Title: Geobacter sulfurreducens proteome in iron-poor versus iron-supplemented medium (1 to 217 of 435)

Geobacter sulfurreducens depends on iron for the many hemes in its c-type cytochromes and for iron-sulfur proteins that carry electrons from acetate oxidation to external acceptors. Cells were grown in medium with about 1 µM FeSO4 and compared with cells grown with 10 µM FeSO4. The aim was to lower cytochrome content and test how this affects metal reduction.

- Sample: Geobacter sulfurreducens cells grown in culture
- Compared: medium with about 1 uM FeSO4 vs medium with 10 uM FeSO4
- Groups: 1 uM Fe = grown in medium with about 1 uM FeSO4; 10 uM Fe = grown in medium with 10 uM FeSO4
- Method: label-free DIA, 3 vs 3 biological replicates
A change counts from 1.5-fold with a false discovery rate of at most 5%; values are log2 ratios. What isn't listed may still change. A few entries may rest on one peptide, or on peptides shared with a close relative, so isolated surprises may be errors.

Of 2541 proteins compared, 171 were higher and 264 lower in “1 uM Fe” than in “10 uM Fe”.

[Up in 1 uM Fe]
Gene name,Accession,Name,Log2 ratio,Consistent replicates
GSU3269,I7FKH5,FeoA family protein,+9.3,3/3
feoB-2,Q747J7,Ferrous iron transport protein B,+5.0,3/3
GSU3271,Q747J5,Porin,+4.4,3/3
feoB-1,Q74DD6,Ferrous iron transport protein B,+4.0,3/3
GSU0193,Q74GQ3,Glucose/sorbosone dehydrogenase-like lipoprotein,+3.7,3/3
GSU1256,Q74DQ9,SCO family protein,+3.6,3/3
ideR,Q74DD4,Iron/manganese-dependent transcriptional regulator,+3.2,3/3
GSU1661,Q74CL2,Lipoprotein,+3.2,3/3
GSU1383,Q74DD3,DNA-directed DNA polymerase,+3.0,3/3
GSU1396,Q74DC0,Lipoprotein,+2.7,3/3
GSU1255,Q74DR0,SCO family protein,+2.7,3/3
GSU2133,Q74BA8,"Lipoprotein, putative",+2.4,3/3
fur,Q74DD7,Ferric uptake regulation protein,+2.4,3/3
GSU2137,Q74BA4,"Efflux pump, RND family, outer membrane protein",+2.4,3/3
gnfK,Q74EM1,Histidine kinase,+2.2,3/3
GSU2135,Q74BA6,"Efflux pump, RND family, inner membrane protein",+2.2,3/3
GSU1556,Q74CW5,"Lipoprotein, putative",+2.1,3/3
GSU2136,Q74BA5,"Efflux pump, RND family, membrane fusion protein",+2.1,3/3
GSU0182,Q74GR3,"Lipoprotein, putative",+2.1,3/3
GSU3270,Q747J6,FeoA family protein,+2.0,3/3
GSU1770,Q74CA4,Cohesin domain-containing protein,+2.0,3/3
GSU1199,Q74DW6,"Nuclease, putative",+1.9,3/3
GSU3398,Q746X0,"Efflux pump, RND family, outer membrane protein",+1.9,3/3
GSU0869,Q74EU0,Peptidoglycan-binding protein LysM,+1.9,3/3
GSU2134,Q74BA7,"Nitrogen regulatory protein P-II, putative",+1.9,3/3
GSU1550,Q74CX1,Tautomerase,+1.8,3/3
GSU0959,Q74EK3,Uncharacterized protein,+1.8,3/3
GSU2298,Q74AQ4,Uncharacterized protein,+1.7,3/3
GSU0975,Q74EI7,"Phage tail sheath protein, putative",+1.6,3/3
GSU2196,Q74B46,"Aminopeptidase, M42 family",+1.6,3/3
GSU1947,Q74BS9,Uncharacterized protein,+1.6,3/3
GSU3266,Q747J9,DNA helicase,+1.6,3/3
GSU2149,Q74B92,"Helix-turn-helix transcriptional regulator, ArsR family",+1.6,3/3
GSU0172,Q74GS3,VOC domain-containing protein,+1.5,3/3
GSU0725,Q74F84,Helix-turn-helix domain-containing protein,+1.5,3/3
GSU0181,Q74GR4,"Peptidoglycan L,D-transpeptidase lipoprotein, YkuD family, TPR domain-containing",+1.5,3/3
aplC,Q74AK2,Sodium/solute symporter family protein,+1.5,3/3
GSU0192,Q74GQ4,DUF3553 domain-containing protein,+1.4,3/3
GSU1167,Q74DZ7,Gas vesicle protein,+1.4,3/3
GSU2773,Q749H0,Serine dehydrogenase proteinase,+1.4,3/3
GSU2691,Q749Q1,AB hydrolase-1 domain-containing protein,+1.3,3/3
GSU3399,Q746W9,"Efflux pump, RND family, membrane fusion lipoprotein",+1.3,3/3
GSU0976,Q74EI6,"Phage tail tube protein gp19, putative",+1.3,3/3
GSU3387,Q746Y1,"Cupin superfamily barrel domain helix-turn-helix transcriptional regulator, AraC/XylS family",+1.2,3/3
GSU1639,Q74CN4,"Winged helix-turn-helix transcriptional regulator, Rrf2 family",+1.2,3/3
GSU0183,Q74GR2,"Peptidoglycan L,D-transpeptidase lipoprotein, YkuD family, SPOR domain-containing",+1.2,3/3
GSU0954,Q74EK8,"Transposase, Y1_Tnp domain-containing",+1.2,3/3
GSU1817,Q74C58,"Outer membrane lipoprotein, Slp family",+1.2,3/3
GSU3105,Q748B0,DUF1385 domain-containing protein,+1.2,3/3
GSU3287,Q747H9,"Magnesium-dependent deoxyribonuclease, TatD family",+1.2,3/3
GSU0191,Q74GQ5,Cold shock DNA/RNA-binding protein,+1.1,3/3
cbiM,Q748J7,Cobalt transport protein CbiM,+1.1,3/3
hgtR,Q747A3,Hydrogen-dependent growth transcriptional repressor,+1.1,3/3
GSU0831,Q74EX8,"Nitrogen regulatory protein P-II, putative",+1.0,3/3
GSU0790,Q74F19,DUF2860 domain-containing protein,+1.0,3/3
GSU0227,Q74GL9,DNA (cytosine-5-)-methyltransferase,+1.0,3/3
GSU0536,Q74FS0,Adenosine nucleotide alpha-hydrolase superfamily protein,+1.0,3/3
GSU2584,Q74A07,"Lipoprotein, putative",+1.0,3/3
GSU0125,Q74GW9,LUD_dom domain-containing protein,+1.0,3/3
GSU0144,Q74GV0,Histidine kinase,+1.0,3/3
GSU2665,Q749S7,"Efflux pump, RND family, membrane fusion lipoprotein",+1.0,3/3
GSU2146,Q74B95,DUF302 domain-containing protein,+1.0,3/3
GSU2144,Q74B97,Histidine kinase,+1.0,3/3
acpH,Q74DY1,"Acyl carrier protein phosphodiesterase, putative",+1.0,3/3
GSU2409,Q74B23,"ATP-independent chaperone, alpha-crystallin/Hsp20 family",+0.9,3/3
GSU0224,Q74GM2,Cupin superfamily barrel domain protein,+0.9,3/3
GSU1411,Q74DA6,"Transporter, arsenite efflux pump ACR3 family",+0.9,3/3
prx-2,Q747L9,Alkyl hydroperoxide reductase C,+0.9,3/3
GSU2973,Q748M8,"Lipoprotein, putative",+0.9,3/3
GSU1257,Q74DQ8,"Cytochrome c and periplasmic receptor, 1 heme-binding site",+0.9,3/3
metY-1,Q74DY2,O-acetyl-L-homoserine sulfhydrylase,+0.9,3/3
GSU0211,Q74GN5,"ABC transporter, membrane protein",+0.9,3/3
GSU0829,Q74EY0,"Efflux pump, RND family, membrane fusion protein",+0.9,3/3
GSU0832,Q74EX7,"Lipoprotein, putative",+0.9,3/3
GSU2692,Q749Q0,Periplasmic solute-binding protein,+0.9,3/3
mnmA,Q74A22,tRNA-specific 2-thiouridylase MnmA,+0.9,3/3
GSU1155,Q74E09,Glutaredoxin family protein,+0.9,3/3
kdpA,Q74AB0,Potassium-transporting ATPase potassium-binding subunit,+0.9,3/3
GSU2695,Q749P7,"Efflux pump, RND family, outer membrane protein",+0.9,3/3
GSU1398,Q74DB8,SCO family protein,+0.9,3/3
GSU2357,Q74AJ7,Mechanosensitive ion channel family protein,+0.9,3/3
GSU2583,Q74A08,"Amidohydrolase, YcaC-related protein",+0.9,3/3
GSU1330,Q74DI6,"Metal ion efflux pump, RND family, outer membrane protein",+0.9,3/3
GSU1926,Q74BV6,NnrU domain-containing protein,+0.8,3/3
smpB,Q74CG4,SsrA-binding protein,+0.8,3/3
cls-1,Q74FX0,"Cardiolipin synthase, putative",+0.8,3/3
GSU1212,Q74DV3,DUF2950 domain-containing protein,+0.8,3/3
GSU0228,Q74GL8,Peptidyl-prolyl cis-trans isomerase,+0.8,3/3
hpnA,Q74FC2,NAD-dependent nucleoside diphosphate-sugar epimerase/dehydratase,+0.8,3/3
GSU1670,Q74CK3,"Lipoprotein, putative",+0.8,3/3
GSU1872,Q74C04,DUF4410 domain-containing protein,+0.8,3/3
GSU0852,Q74EV7,"Lipoprotein, putative",+0.8,3/3
GSU2788,Q749F5,OsmC family protein,+0.8,3/3
GSU0876,Q74ET3,Sphingosine/diacylglycerol kinase-related protein,+0.8,3/3
GSU3243,Q747M2,"Exosortase system-associated protein, TIGR04073 family",+0.8,3/3
GSU2469,Q74AC1,Uncharacterized protein,+0.8,3/3
GSU1679,Q74CJ4,Uncharacterized protein,+0.8,3/3
GSU2774,Q749G9,Uncharacterized protein,+0.8,3/3
GSU2185,Q74B56,Anti-sigma-28 factor,+0.8,3/3
GSU2596,Q749Z5,"Lipoprotein, putative",+0.8,3/3
cysK,Q74FS1,Cysteine synthase,+0.8,3/3
gspG,Q74GC0,Type II secretion system core protein G,+0.8,3/3
trxA,Q747I5,Thioredoxin,+0.8,3/3
GSU2473,Q74AB7,"Antitoxin, AbrB family",+0.8,3/3
GSU0973,Q74EI9,Pvc16 N-terminal domain-containing protein,+0.8,3/3
GSU1209,Q74DV6,DUF4197 domain-containing protein,+0.7,3/3
capL,Q74BT4,"UDP-N-acetyl-D-galactosamine 6-dehydrogenase, putative",+0.7,3/3
cls-2,Q746Z5,"Cardiolipin synthase, putative",+0.7,3/3

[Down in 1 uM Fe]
Gene,Accession,Protein name,Log2 ratio,Consistent replicates
frx-2,Q749N4,Ferredoxin,-5.1,3/3
GSU3363,Q747A4,"Iron-sulfur cluster-binding sigma-54-dependent transcriptional regulator, FehydlgC and FeS domain-containing",-3.2,3/3
GSU3247,Q747L8,Iron-sulfur cluster-binding oxidoreductase,-3.2,3/3
GSU1345,Q74DH1,"Winged helix-turn-helix transcriptional regulator, Rrf2 family",-3.0,3/3
GSU2635,Q749V7,Hemerythrin family protein,-3.0,2/2
hybA,Q74F26,"Periplasmically oriented, membrane-bound",-2.9,3/3
hybB,Q74F25,"Periplasmically oriented, membrane-bound",-2.8,3/3
hybP,Q74F23,"Periplasmically oriented, membrane-bound",-2.7,3/3
cooF,Q74BE5,Carbon monoxide dehydrogenase-associated iron-sulfur cluster-binding oxidoreductase CooF,-2.6,3/3
xapH,Q74D14,"ABC transporter, ATP-binding protein",-2.5,3/3
apr,Q74CF8,5'-adenylylsulfate reductase,-2.5,3/3
uraA,Q74EN0,Uracil transporter,-2.4,2/2
cheY-4,Q74CQ4,Response receiver CheY,-2.4,3/3
GSU3326,Q747E1,Metal-binding protein,-2.4,3/3
GSU0915,Q74EP7,Uncharacterized protein,-2.2,3/3
cooS,Q74BE3,Carbon monoxide dehydrogenase,-2.2,3/3
GSU2494,Q74A96,Cytochrome c,-2.2,3/3
thiC-1,Q74FK3,Phosphomethylpyrimidine synthase,-2.1,3/3
ppcD,Q74ED8,Cytochrome c,-2.1,3/3
GSU1510,Q74D09,Glycosyltransferase,-2.0,2/2
GSU1951,Q74BS5,"Poly-gamma-glutamate capsule biosynthesis protein, putative",-2.0,3/3
GSU1283,Q74DN3,NosL family protein,-2.0,2/2
hybL,Q74F24,"Periplasmically oriented, membrane-bound",-2.0,3/3
frx-5,Q74EW1,Ferredoxin,-1.9,3/3
GSU1072,Q74E91,"Helix-turn-helix transcriptional regulator, IclR family",-1.9,3/3
GSU0911,Q74EQ1,Iron-sulfur cluster-binding oxidoreductase,-1.9,3/3
GSU2732,Q749K4,Cytochrome c,-1.8,3/3
glcF-2,Q74CP9,Glycolate oxidase iron-sulfur subunit,-1.8,3/3
macA,Q74FY6,Cytochrome c peroxidase,-1.8,3/3
GSU0834,Q74EX5,Uncharacterized protein,-1.8,3/3
GSU1927,Q74BV5,"Response receiver sensor diguanylate cyclase/phosphodiesterase, PAS domain-containing",-1.7,3/3
hybS,Q74F27,"Periplasmically oriented, membrane-bound",-1.7,3/3
GSU1598,Q74CS4,DUF177 domain-containing protein,-1.7,3/3
GSU2724,Q749L8,Cytochrome c,-1.7,3/3
GSU2631,Q749W1,Secondary thiamine-phosphate synthase enzyme,-1.7,2/2
GSU1980,Q74BR1,Polysaccharide deacetylase and DUF3473 domain protein,-1.6,3/3
omcC,Q749L1,C-type polyheme cytochrome OmcC,-1.6,3/3
GSU0996,Q74EG6,SAP domain protein,-1.6,3/3
ompB,Q74DC2,Laccase family multicopper oxidase,-1.6,3/3
GSU0357,Q74G90,Nitrite reductase (cytochrome,-1.6,3/3
GSU1053,Q74EB0,"Sensor protein, PAS and PAS domain-containing",-1.6,3/3
GSU2938,Q748R3,DUF5666 domain-containing protein,-1.6,3/3
GSU1824,Q74C51,Uncharacterized protein,-1.6,3/3
etfB,Q749E6,"Electron transfer flavoprotein, beta subunit",-1.5,3/3
GSU1621,Q74CQ2,LUD_dom domain-containing protein,-1.5,3/3
GSU3126,Q747Y9,"Oxidoreductase, aldo/keto reductase family",-1.5,3/3
GSU0718,Q74F91,Histidine kinase,-1.5,3/3
GSU0910,Q74EQ2,"Aldehyde:ferredoxin oxidoreductase, tungsten-containing",-1.5,3/3
mtd,Q747Z0,Mannitol dehydrogenase,-1.5,3/3
frx-6,Q747S8,Ferredoxin,-1.4,3/3
GSU2743,Q749J9,"Cytochrome c, 1 heme-binding site",-1.4,3/3
ppcA,G5EBD6,Cytochrome c,-1.4,3/3
cheA34H,Q74DM6,Histidine kinase,-1.4,3/3
GSU1620,Q74CQ3,4Fe-4S ferredoxin-type domain-containing protein,-1.4,3/3
GSU2095,Q74BE6,FAD-dependent pyridine nucleotide-disulfide oxidoreductase family protein,-1.4,3/3
GSU1232,Q74DT3,Uncharacterized protein,-1.4,3/3
GSU1707,Q74CG6,Pyridoxal-5'-phosphate-dependent decarboxylase,-1.4,3/3
hyaS,Q74GX1,"Periplasmically oriented, membrane-bound",-1.4,3/3
GSU2982,Q748L9,Ligand-gated TonB-dependent outer membrane channel,-1.4,3/3
GSU0494,Q74FV8,DUF362 iron-sulfur cluster-binding domain protein,-1.4,3/3
GSU2640,Q749V2,Robl_LC7 domain-containing protein,-1.3,3/3
GSU3024,Q748H8,DUF3880 domain-containing protein,-1.3,3/3
GSU2210,Q74AY9,Cytochrome c,-1.3,3/3
GSU1224,Q74DU1,TPR domain protein,-1.3,3/3
ccpA,Q749D0,Cytochrome c peroxidase,-1.3,3/3
GSU2682,Q749R0,DUF362 domain-containing protein,-1.3,3/3
GSU2730,Q749L2,Uncharacterized protein,-1.3,3/3
GSU1446,Q74D73,Radical SAM domain iron-sulfur cluster-binding oxidoreductase,-1.3,3/3
omcX,Q74FD9,Lipoprotein cytochrome c,-1.3,3/3
GSU3454,Q746R4,Radical SAM domain iron-sulfur cluster-binding oxidoreductase,-1.3,3/3
ftsZ,Q748E1,Cell division protein FtsZ,-1.3,3/3
GSU0603,Q74FK4,Uncharacterized protein,-1.3,3/3
GSU2811,Q749D2,Cytochrome c,-1.3,3/3
GSU1740,Q74CD4,"Cytochrome c, 1 heme-binding site",-1.3,3/3
nhaA,Q74AP9,Na(+)/H(+) antiporter NhaA,-1.2,3/3
GSU1233,Q74DT2,Phosphoesterase,-1.2,3/3
GSU1562,Q74CV9,Thiamine_BP domain-containing protein,-1.2,3/3
GSU2641,Q749V1,"PATAN domain GTPase-activating protein, putative",-1.2,3/3
trxB,Q74FW4,Thioredoxin reductase,-1.2,3/3
GSU0821,Q74EY8,Uncharacterized protein,-1.2,3/3
frx-4,Q746R9,Ferredoxin,-1.2,3/3
hdrA,Q74H03,"Heterodisulfide oxidoreductase, FAD-binding and iron-sulfur cluster-binding subunit A",-1.2,3/3
frdB,Q74DY7,"Succinate dehydrogenase/fumarate reductase, iron-sulfur protein",-1.2,3/3
GSU2660,Q749T2,Iron-sulfur cluster-binding oxidoreductase,-1.1,3/3
GSU2201,Q74B41,Cytochrome c,-1.1,3/3
GSU3332,Q747D5,Lipoprotein cytochrome c,-1.1,3/3
scdA,Q74EW0,Iron-sulfur cluster repair protein ScdA,-1.1,3/3
fliC,Q748G4,Flagellin,-1.1,3/3
GSU1108,Q74E56,Aldehyde dehydrogenase,-1.1,3/3
GSU3603,I7FKF5,Uncharacterized protein,-1.1,3/3
fumB,Q74EG8,Fumarate hydratase class I,-1.1,3/3
korB,Q74D50,"2-oxoglutarate:ferredoxin oxidoreductase, thiamin diphosphate-binding subunit",-1.1,3/3
GSU1961,Q74BU3,Glycosyltransferase,-1.1,3/3
hdrG,Q74H04,"Heterodisulfide oxidoreductase, iron-sulfur cluster-binding subunit G",-1.1,3/3
GSU1642,Q74CN1,Ferritin-like domain protein,-1.1,3/3
hdrD,Q74H05,"Heterodisulfide oxidoreductase, iron-sulfur cluster-binding subunit D",-1.1,3/3
GSU0397,Q74G52,"Metal-dependent hydrolase, beta-lactamase superfamily II",-1.1,3/3
acnB,Q74CL3,Aconitate hydratase B,-1.0,3/3
korC,Q74D49,"2-oxoglutarate:ferredoxin oxidoreductase, gamma subunit",-1.0,3/3
korD,Q74D52,"2-oxoglutarate:ferredoxin oxidoreductase, ferredoxin subunit",-1.0,3/3
GSU3540,I7FK98,TPR domain protein,-1.0,3/3
korA,Q74D51,"2-oxoglutarate:ferredoxin oxidoreductase, alpha subunit",-1.0,3/3
yjeK,Q74CC0,"Translation elongation factor P-lysyl-lysine 2,3-aminomutase",-1.0,3/3
GSU2735,Q749K7,"Transcriptional regulator, TetR family",-1.0,3/3
hcp,Q74FD5,Hydroxylamine reductase,-1.0,3/3
GSU1982,Q74BQ9,"ATPase, putative",-1.0,3/3
GSU2496,Q74A94,Periplasmic chaperone PpiD,-1.0,3/3
GSU0594,Q74FL3,Cytochrome c,-1.0,3/3
leuA,Q74BX2,2-isopropylmalate synthase,-1.0,3/3

Under low iron, the ferrous iron uptake system rises sharply: a FeoA family protein goes up about 600-fold and both FeoB proteins go up 16- to 31-fold. The iron regulators Fur and IdeR also increase. Many iron-rich proteins fall, including ferredoxins, the periplasmic hydrogenase subunits hybA, hybB and hybP, carbon monoxide dehydrogenase and several c-type cytochromes such as ppcD and the cytochrome c peroxidase macA, which is consistent with iron sparing.